## LARGE1 (Xylosyl- and glucuronyltransferase LARGE1) in Homo sapiens [O95461]

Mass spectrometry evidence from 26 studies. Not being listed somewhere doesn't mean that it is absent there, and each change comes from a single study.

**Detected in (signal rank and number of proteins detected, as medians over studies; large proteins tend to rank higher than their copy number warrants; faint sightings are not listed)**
  Purkinje cells: #780 of 3400 (1 study)
  dentate gyrus: #2800 of 4900 (1 study)
  heart left ventricle: #4100 of 6800 (2 studies, 3600 to 4500)
  D283 Med cells: #5000 of 9600 (1 study)
  T-REx-293 cells: #5300 of 8900 (1 study)
  iPSC-derived midbrain progenitor cells: #4600 of 6700 (1 study)
  MCF-7 cells: #5000 of 7700 (2 studies, 4800 to 5200)
  ARPE-19 cells: #5800 of 8300 (1 study)
  kidney tubular epithelial cells: #6400 of 9200 (1 study)
  LS180 cells: #7100 of 11000 (1 study)

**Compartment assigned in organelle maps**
  Golgi apparatus: U2OS cells, iNeurons
  mitochondrion (UniProt gives Golgi): NCI-H1975 cells

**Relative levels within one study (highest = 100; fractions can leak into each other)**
  MCF7 cells 100, LCC2 cells 79, SK-BR-3 cells 54, HCC1187 cells 53, down to HCC1937 cells 31
  HCC1419 cells 100, MCF7 cells 61, T47D cells 44, MDA-MB-157 cells 32, down to HCC38 cells 22
  HAL-01 cells 100, 380 cells 98, COG-LL-356h cells 96, CCRF-SB cells 83, down to TANOUE cells 13

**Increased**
  chronic heat stress 39 °C for 4 days vs 37 °C, Hsp90β knockout [human HEK293T cells]: 1.7x (n=3)
  replicative senescent vs proliferative cells [human IMR90 lung fibroblasts]: 1.8x (n=4)
  day 7 of neuronal induction vs undifferentiated iPSCs [human iPSC-derived cells carrying doxycycline-inducible NGN2, cultured feeder-free]: 1.7x (n=3)
  day 14 of neuronal induction vs undifferentiated iPSCs [human iPSC-derived cells carrying doxycycline-inducible NGN2, cultured feeder-free]: 2x (n=3)
  day 17 of differentiation vs day 0 [human induced pluripotent stem cells differentiated into keratinocytes in culture]: 1.9x (n=5)
  day 7 of neuronal differentiation vs undifferentiated iPSCs [human KOLF2.1J iPSCs differentiated into neurons in culture]: 5.1x (n=5)
  TGF-β for 48 h (samples labelled tgfb_1ug) vs untreated [primary human kidney proximal tubular epithelial cells (hTECs) expanded in culture]: 1.3x (n=3)

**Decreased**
  triple-negative breast tumor vs matched adjacent non-tumor tissue [surgically resected breast tissue from patients with triple-negative breast cancer]: 1.9x (n=9)
  hypoxia (1% O2, 1 week) vs normoxia (21% O2) [human HEK293 wild-type cells]: quantified only in Normoxia (n=3)
  serum starvation (0.01% FBS, 1 day) vs complete medium [proliferative early-passage human IMR90 lung fibroblasts]: quantified only in untreated (n=3)
  day 1 vs day 0 of neuronal differentiation [H9 human embryonic stem cells differentiating into induced neurons by NGN2 induction]: 1.5x (n=2)
  day 2 vs day 0 of neuronal differentiation [H9 human embryonic stem cells differentiating into induced neurons by NGN2 induction]: 1.8x (n=2)
  day 4 vs day 0 of neuronal differentiation [H9 human embryonic stem cells differentiating into induced neurons by NGN2 induction]: 2x (n=2)
  day 6 vs day 0 of neuronal differentiation [H9 human embryonic stem cells differentiating into induced neurons by NGN2 induction]: 1.8x (n=2); this study has 3 more such comparisons
  passage 0 vs day 17 of differentiation [human induced pluripotent stem cells differentiated into keratinocytes in culture]: 2.1x (n=5)
  H1N1 (MOI 5, 48 h) vs mock infection [human iPSC-derived (KOLF2.1J) neurons differentiated for 21 days]: 1.7x (n=3)
  tamoxifen-resistant (TAMR) cells with 4-hydroxytamoxifen vs parental cells in normal medium [human MCF7 breast cancer cells]: quantified only in parental (n=3)